== Polyadenylate-binding protein (C4B63_2g174) in Trypanosoma cruzi ==

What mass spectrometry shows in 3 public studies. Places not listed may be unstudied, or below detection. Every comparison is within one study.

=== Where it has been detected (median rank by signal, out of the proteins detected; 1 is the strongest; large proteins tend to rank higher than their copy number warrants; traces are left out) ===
trypomastigotes; no. 73 of 2300 (1 study)

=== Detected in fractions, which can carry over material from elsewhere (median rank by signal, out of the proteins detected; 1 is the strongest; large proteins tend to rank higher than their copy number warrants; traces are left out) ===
cultured cells, soluble fraction; no. 21 of 2000 (1 study)

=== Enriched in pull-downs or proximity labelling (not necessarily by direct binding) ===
anti-eIF4E4 IP vs control IgG IP, nutritional stress, in immunoprecipitates from Trypanosoma cruzi Dm28c epimastigote lysates: 2.9-fold (n=2)
eIF4E3-GFP pull-down vs GFP alone, nutritional stress, in tag pull-downs from Trypanosoma cruzi Dm28c epimastigotes expressing GFP-tagged proteins: 4.4-fold (n=3)